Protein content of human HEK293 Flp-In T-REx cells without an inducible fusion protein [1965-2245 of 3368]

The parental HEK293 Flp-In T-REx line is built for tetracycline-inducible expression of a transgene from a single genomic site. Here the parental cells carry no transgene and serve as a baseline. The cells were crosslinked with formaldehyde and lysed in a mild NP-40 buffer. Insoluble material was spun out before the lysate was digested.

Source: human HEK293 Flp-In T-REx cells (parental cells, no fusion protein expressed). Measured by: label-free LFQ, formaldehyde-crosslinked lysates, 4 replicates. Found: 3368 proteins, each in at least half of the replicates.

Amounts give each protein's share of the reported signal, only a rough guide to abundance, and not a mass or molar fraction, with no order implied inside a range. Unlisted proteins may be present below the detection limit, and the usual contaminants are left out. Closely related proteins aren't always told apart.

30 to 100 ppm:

| Gene | Protein name |
| --- | --- |
| ABHD16A | Phosphatidylserine lipase ABHD16A |
| ACBD5 | Acyl-CoA-binding domain-containing protein 5 |
| ACYP1 | Acylphosphatase-1 |
| ADD1 | Alpha-adducin |
| ADISSP | Adipose-secreted signaling protein |
| ADPRS | ADP-ribosylhydrolase ARH3 |
| AGPAT1 | 1-acyl-sn-glycerol-3-phosphate acyltransferase alpha |
| AGTRAP | Type-1 angiotensin II receptor-associated protein |
| ALDH16A1 | Aldehyde dehydrogenase family 16 member A1 |
| ALG1 | Chitobiosyldiphosphodolichol beta-mannosyltransferase |
| ALG13 | UDP-N-acetylglucosamine transferase subunit ALG13 |
| AMFR | E3 ubiquitin-protein ligase AMFR |
| ANKFY1 | Rabankyrin-5 |
| AP2A1 | AP-2 complex subunit alpha-1 |
| ARF6 | ADP-ribosylation factor 6 |
| ARFIP1 | Arfaptin-1 |
| ARIH1 | E3 ubiquitin-protein ligase ARIH1 |
| ARPC5 | Actin-related protein 2/3 complex subunit 5 |
| ASAH1 | Acid ceramidase |
| ASS1 | Argininosuccinate synthase |
| ATP2C1 | Calcium-transporting ATPase type 2C member 1 |
| ATP6V1H | V-type proton ATPase subunit H |
| BCAT1 | Branched-chain-amino-acid aminotransferase, cytosolic |
| BCL2L13 | Bcl-2-like protein 13 |
| BET1 | BET1 homolog |
| BOLA3 | BolA-like protein 3 |
| BROX | BRO1 domain-containing protein BROX |
| CAMK2D | Calcium/calmodulin-dependent protein kinase type II subunit delta |
| CARHSP1 | Calcium-regulated heat-stable protein 1 |
| CC2D1A | Coiled-coil and C2 domain-containing protein 1A |
| CCAR1 | Cell division cycle and apoptosis regulator protein 1 |
| CCDC134 | Coiled-coil domain-containing protein 134 |
| CCDC22 | Coiled-coil domain-containing protein 22 |
| CCDC6 | Coiled-coil domain-containing protein 6 |
| CCNB1 | G2/mitotic-specific cyclin-B1 |
| CD276 | CD276 antigen |
| CD9 | CD9 antigen |
| CDK6 | Cyclin-dependent kinase 6 |
| CEP170 | Centrosomal protein of 170 kDa |
| CFAP20 | Cilia- and flagella-associated protein 20 |
| CHAF1B | Chromatin assembly factor 1 subunit B |
| CHMP6 | Charged multivesicular body protein 6 |
| CHST14 | Carbohydrate sulfotransferase 14 |
| CIAO2B | Cytosolic iron-sulfur assembly component 2B |
| CLPTM1L | Lipid scramblase CLPTM1L |
| CMBL | Carboxymethylenebutenolidase homolog |
| COQ3 | Ubiquinone biosynthesis O-methyltransferase, mitochondrial |
| COQ6 | Ubiquinone biosynthesis monooxygenase COQ6, mitochondrial |
| COQ8B | Atypical kinase COQ8B, mitochondrial |
| COQ9 | Ubiquinone biosynthesis protein COQ9, mitochondrial |
| COX11 | Cytochrome c oxidase assembly protein COX11, mitochondrial |
| COX20 | Cytochrome c oxidase assembly protein COX20, mitochondrial |
| COX7A2L | Cytochrome c oxidase subunit 7A2-like, mitochondrial |
| CROCC | Rootletin |
| CRTAP | Cartilage-associated protein |
| CSTF2 | Cleavage stimulation factor subunit 2 |
| CTSZ | Cathepsin Z |
| DAD1 | Dolichyl-diphosphooligosaccharide--protein glycosyltransferase subunit DAD1 |
| DCAKD | Dephospho-CoA kinase domain-containing protein |
| DDX20 | Probable ATP-dependent RNA helicase DDX20 |
| DERL1 | Derlin-1 |
| DHRS4/DHRS4L2 | Dehydrogenase/reductase SDR family member 4 |
| DNAJC1 | DnaJ homolog subfamily C member 1 |
| DNAJC5 | DnaJ homolog subfamily C member 5 |
| DNAJC8 | DnaJ homolog subfamily C member 8 |
| DYNC1LI2 | Cytoplasmic dynein 1 light intermediate chain 2 |
| EGLN1 | Egl nine homolog 1 |
| ELAVL1 | ELAV-like protein 1 |
| ERGIC2 | Endoplasmic reticulum-Golgi intermediate compartment protein 2 |
| EXD2 | Exonuclease 3'-5' domain-containing protein 2 |
| FAM20B | Glycosaminoglycan xylosylkinase |
| FAM98B | Protein FAM98B |
| FANCI | Fanconi anemia group I protein |
| FERMT2 | Fermitin family homolog 2 |
| FIS1 | Mitochondrial fission 1 protein |
| FLII | Protein flightless-1 homolog |
| FNBP1 | Formin-binding protein 1 |
| FXR2 | RNA-binding protein FXR2 |
| GAA | Lysosomal alpha-glucosidase |
| GABARAPL2 | Gamma-aminobutyric acid receptor-associated protein-like 2 |
| GCLC | Glutamate--cysteine ligase catalytic subunit |
| GCLM | Glutamate--cysteine ligase regulatory subunit |
| GGCT | Gamma-glutamylcyclotransferase |
| GGCX | Vitamin K-dependent gamma-carboxylase |
| GIT1 | ARF GTPase-activating protein GIT1 |
| GK/GK3 | Glycerol kinase |
| GLMN | Glomulin |
| GNAI3 | Guanine nucleotide-binding protein G(i) subunit alpha-3 |
| GNE | Bifunctional UDP-N-acetylglucosamine 2-epimerase/N-acetylmannosamine kinase |
| GNL3 | Guanine nucleotide-binding protein-like 3 |
| GOLGA2 | Golgin subfamily A member 2 |
| GOPC | Golgi-associated PDZ and coiled-coil motif-containing protein |
| GRAMD1A | Protein Aster-A |
| GRPEL2 | GrpE protein homolog 2, mitochondrial |
| GTF2F1 | General transcription factor IIF subunit 1 |
| GUK1 | Guanylate kinase |
| H1-10 | Histone H1.10 |
| H3-7 | Histone H3-7 |
| HDDC2 | 5'-deoxynucleotidase HDDC2 |
| HDHD3 | Haloacid dehalogenase-like hydrolase domain-containing protein 3 |
| HGH1 | Protein HGH1 homolog |
| HNRNPR | Heterogeneous nuclear ribonucleoprotein R |
| HTATIP2 | Protein HTATIP2 |
| ILKAP | Integrin-linked kinase-associated serine/threonine phosphatase 2C |
| IMPA1 | Inositol monophosphatase 1 |
| IPO8 | Importin-8 |
| IRAK1 | Interleukin-1 receptor-associated kinase 1 |
| IRF2BP1 | Interferon regulatory factor 2-binding protein 1 |
| KDSR | 3-ketodihydrosphingosine reductase |
| LAMTOR5 | Ragulator complex protein LAMTOR5 |
| LARP4B | La-related protein 4B |
| LGMN | Legumain |
| LIG1 | DNA ligase 1 |
| LIPA | Lysosomal acid lipase/cholesteryl ester hydrolase |
| LMAN2L | VIP36-like protein |
| LMF2 | Lipase maturation factor 2 |
| LUC7L3 | Luc7-like protein 3 |
| LYPLA2 | Acyl-protein thioesterase 2 |
| LYRM4 | LYR motif-containing protein 4 |
| MACROD1 | ADP-ribose glycohydrolase MACROD1 |
| MAD2L1 | Mitotic spindle assembly checkpoint protein MAD2A |
| MAGED2 | Melanoma-associated antigen D2 |
| MAGOHB/MAGOH | Protein mago nashi homolog 2 |
| MAN2A1 | Alpha-mannosidase 2 |
| MAP1S | Microtubule-associated protein 1S |
| MAP2K3 | Dual specificity mitogen-activated protein kinase kinase 3 |
| MIA2 | Melanoma inhibitory activity protein 2 |
| MICU1 | Calcium uptake protein 1, mitochondrial |
| MICU2 | Calcium uptake protein 2, mitochondrial |
| MINPP1 | Multiple inositol polyphosphate phosphatase 1 |
| MOSPD2 | Motile sperm domain-containing protein 2 |
| MRE11 | Double-strand break repair protein MRE11 |
| MRPL33 | Large ribosomal subunit protein bL33m |
| MRPL34 | Large ribosomal subunit protein bL34m |
| MRPL55 | Large ribosomal subunit protein mL55 |
| MRPS21 | Small ribosomal subunit protein bS21m |
| MTX2 | Metaxin-2 |
| MYO1B | Unconventional myosin-Ib |
| NAPG | Gamma-soluble NSF attachment protein |
| NDUFAF7 | Protein arginine methyltransferase NDUFAF7, mitochondrial |
| NDUFB1 | NADH dehydrogenase [ubiquinone] 1 beta subcomplex subunit 1 |
| NEK9 | Serine/threonine-protein kinase Nek9 |
| NHLRC2 | NHL repeat-containing protein 2 |
| NIBAN2 | Protein Niban 2 |
| NIF3L1 | NIF3-like protein 1 |
| NIT2 | Omega-amidase NIT2 |
| NME3 | Nucleoside diphosphate kinase 3 |
| NPC1 | NPC intracellular cholesterol transporter 1 |
| NUBP1 | Cytosolic Fe-S cluster assembly factor NUBP1 |
| NUDCD3 | NudC domain-containing protein 3 |
| NUP133 | Nuclear pore complex protein Nup133 |
| NUP214 | Nuclear pore complex protein Nup214 |
| NUP54 | Nucleoporin p54 |
| OCIAD2 | OCIA domain-containing protein 2 |
| OCRL | Inositol polyphosphate 5-phosphatase OCRL |
| ODR4 | Protein odr-4 homolog |
| OSBPL9 | Oxysterol-binding protein-related protein 9 |
| PABPN1 | Polyadenylate-binding protein 2 |
| PAFAH1B2 | Platelet-activating factor acetylhydrolase IB subunit alpha2 |
| PAFAH1B3 | Platelet-activating factor acetylhydrolase IB subunit alpha1 |
| PAIP1 | Polyadenylate-binding protein-interacting protein 1 |
| PAPSS1 | Bifunctional 3'-phosphoadenosine 5'-phosphosulfate synthase 1 |
| PCCB | Propionyl-CoA carboxylase beta chain, mitochondrial |
| PDK1 | [Pyruvate dehydrogenase (acetyl-transferring)] kinase isozyme 1, mitochondrial |
| PEF1 | Peflin |
| PEG10 | Retrotransposon-derived protein PEG10 |
| PEX11B | Peroxisomal membrane protein 11B |
| PFDN1 | Prefoldin subunit 1 |
| PHF5A | PHD finger-like domain-containing protein 5A |
| PISD | Phosphatidylserine decarboxylase proenzyme, mitochondrial |
| PITHD1 | PITH domain-containing protein 1 |
| PLIN3 | Perilipin-3 |
| PLS1 | Plastin-1 |
| PNPO | Pyridoxine-5'-phosphate oxidase |
| POLD2 | DNA polymerase delta subunit 2 |
| POMK | Protein O-mannose kinase |
| PPIL1 | Peptidyl-prolyl cis-trans isomerase-like 1 |
| PPIL4 | Peptidyl-prolyl cis-trans isomerase-like 4 |
| PPOX | Protoporphyrinogen oxidase |
| PPP1CB | Serine/threonine-protein phosphatase PP1-beta catalytic subunit |
| PPP1CC | Serine/threonine-protein phosphatase PP1-gamma catalytic subunit |
| PPP1R2/PPP1R2B | Protein phosphatase inhibitor 2 |
| PPP4C | Serine/threonine-protein phosphatase 4 catalytic subunit |
| PPP4R2 | Serine/threonine-protein phosphatase 4 regulatory subunit 2 |
| PRIM2 | DNA primase large subunit |
| PRKAR2B | cAMP-dependent protein kinase type II-beta regulatory subunit |
| PRKCA | Protein kinase C alpha type |
| PRMT3 | Protein arginine N-methyltransferase 3 |
| PSIP1 | PC4 and SFRS1-interacting protein |
| PSPC1 | Paraspeckle component 1 |
| PTDSS2 | Phosphatidylserine synthase 2 |
| PTPRF | Receptor-type tyrosine-protein phosphatase F |
| PVR | Poliovirus receptor |
| PYCR3 | Pyrroline-5-carboxylate reductase 3 |
| QRSL1 | Glutamyl-tRNA(Gln) amidotransferase subunit A, mitochondrial |
| QTRT2 | Queuine tRNA-ribosyltransferase accessory subunit 2 |
| RAB5A | Ras-related protein Rab-5A |
| RABL3 | Rab-like protein 3 |
| RAD23A | UV excision repair protein RAD23 homolog A |
| RBM14 | RNA-binding protein 14 |
| RDH13 | Retinol dehydrogenase 13 |
| RELA | Transcription factor p65 |
| RIOK1 | Serine/threonine-protein kinase RIO1 |
| RMDN3 | Regulator of microtubule dynamics protein 3 |
| RNASET2 | Ribonuclease T2 |
| RNF40 | E3 ubiquitin-protein ligase BRE1B |
| RPTOR | Regulatory-associated protein of mTOR |
| RTN4IP1 | NAD(P)H oxidoreductase RTN4IP1, mitochondrial |
| SAR1B | Small COPII coat GTPase SAR1B |
| SARNP | SAP domain-containing ribonucleoprotein |
| SBF1 | Myotubularin-related protein 5 |
| SCD5 | Stearoyl-CoA desaturase 5 |
| SCRIB | Protein scribble homolog |
| SCRN1 | Secernin-1 |
| SCYL2 | SCY1-like protein 2 |
| SDCBP | Syntenin-1 |
| SDR39U1 | Epimerase family protein SDR39U1 |
| SEC24A | Protein transport protein Sec24A |
| SEC24B | Protein transport protein Sec24B |
| SEH1L | Nucleoporin SEH1 |
| SEL1L | Protein sel-1 homolog 1 |
| SEPTIN8 | Septin-8 |
| SHMT1 | Serine hydroxymethyltransferase, cytosolic |
| SLC25A15 | Mitochondrial ornithine transporter 1 |
| SLC30A7 | Zinc transporter 7 |
| SLC5A6 | Sodium-dependent multivitamin transporter |
| SLC7A1 | High affinity cationic amino acid transporter 1 |
| SMARCA4 | SWI/SNF-related matrix-associated actin-dependent regulator of chromatin subfamily A member 4 |
| SNAP29 | Synaptosomal-associated protein 29 |
| SNX12 | Sorting nexin-12 |
| SOAT1 | Sterol O-acyltransferase 1 |
| SQSTM1 | Sequestosome-1 |
| SRSF3 | Serine/arginine-rich splicing factor 3 |
| STAT1 | Signal transducer and activator of transcription 1-alpha/beta |
| STX18 | Syntaxin-18 |
| SUMO1P1/SUMO1 | Small ubiquitin-related modifier 5 |
| TACC3 | Transforming acidic coiled-coil-containing protein 3 |
| TBC1D13 | TBC1 domain family member 13 |
| TCAF1 | TRPM8 channel-associated factor 1 |
| TELO2 | Telomere length regulation protein TEL2 homolog |
| TFB2M | Dimethyladenosine transferase 2, mitochondrial |
| TFCP2 | Alpha-globin transcription factor CP2 |
| THUMPD3 | tRNA (guanine(6)-N(2))-methyltransferase THUMP3 |
| TIMM17A | Mitochondrial import inner membrane translocase subunit Tim17-A |
| TIMM8B | Mitochondrial import inner membrane translocase subunit Tim8 B |
| TMED3 | Transmembrane emp24 domain-containing protein 3 |
| TMEM41B | Transmembrane protein 41B |
| TMEM87A | Transmembrane protein 87A |
| TMF1 | TATA element modulatory factor |
| TMUB1 | Transmembrane and ubiquitin-like domain-containing protein 1 |
| TRABD | TraB domain-containing protein |
| TRAPPC3 | Trafficking protein particle complex subunit 3 |
| TRMT1 | tRNA (guanine(26)-N(2))-dimethyltransferase |
| TRMU | Mitochondrial tRNA-specific 2-thiouridylase 1 |
| TSNAX | Translin-associated protein X |
| TSPAN13 | Tetraspanin-13 |
| TSPAN6 | Tetraspanin-6 |
| TUBGCP2 | Gamma-tubulin complex component 2 |
| TXLNG | Gamma-taxilin |
| TXN2 | Thioredoxin, mitochondrial |
| U2SURP | U2 snRNP-associated SURP motif-containing protein |
| UBA3 | NEDD8-activating enzyme E1 catalytic subunit |
| UBE2C | Ubiquitin-conjugating enzyme E2 C |
| UBLCP1 | Ubiquitin-like domain-containing CTD phosphatase 1 |
| UBR5 | E3 ubiquitin-protein ligase UBR5 |
| UBXN7 | UBX domain-containing protein 7 |
| UFC1 | Ubiquitin-fold modifier-conjugating enzyme 1 |
| UGP2 | UTP--glucose-1-phosphate uridylyltransferase |
| UQCRQ | Cytochrome b-c1 complex subunit 8 |
| USP10 | Ubiquitin carboxyl-terminal hydrolase 10 |
| USP19 | Ubiquitin carboxyl-terminal hydrolase |
| VARS2 | Valine--tRNA ligase, mitochondrial |
| VKORC1L1 | Vitamin K epoxide reductase complex subunit 1-like protein 1 |
| WBP2 | WW domain-binding protein 2 |
| WDR26 | WD repeat-containing protein 26 |
| XRCC1 | DNA repair protein XRCC1 |
| YTHDF3 | YTH domain-containing family protein 3 |
| ZC3H15 | Zinc finger CCCH domain-containing protein 15 |
| ZNF598 | E3 ubiquitin-protein ligase ZNF598 |
| ZNF622 | Cytoplasmic 60S subunit biogenesis factor ZNF622 |
| ZPR1 | Zinc finger protein ZPR1 |